## Prostaglandin E synthase 2 (PTGES2), Gallus gallus

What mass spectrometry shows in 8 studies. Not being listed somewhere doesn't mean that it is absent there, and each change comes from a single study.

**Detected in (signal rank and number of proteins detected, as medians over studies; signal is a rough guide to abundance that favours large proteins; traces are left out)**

liver — #1200 of 5300 (1 study)
DT40 cells — #1400 of 5100 (2 studies, 850 to 2000)
brain — #1800 of 6300 (1 study)
chondrogenic micromass culture — #2400 of 5900 (1 study)
midbrain — #3500 of 5800 (1 study)

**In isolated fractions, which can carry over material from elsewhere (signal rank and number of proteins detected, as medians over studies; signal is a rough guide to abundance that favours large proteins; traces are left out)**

pectoralis major muscle, sarcoplasmic reticulum — #340 of 1700 (1 study)

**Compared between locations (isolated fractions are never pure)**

migrasomes (trypsin) vs cell body, in Gallus gallus embryo cells: 2x higher (n=2)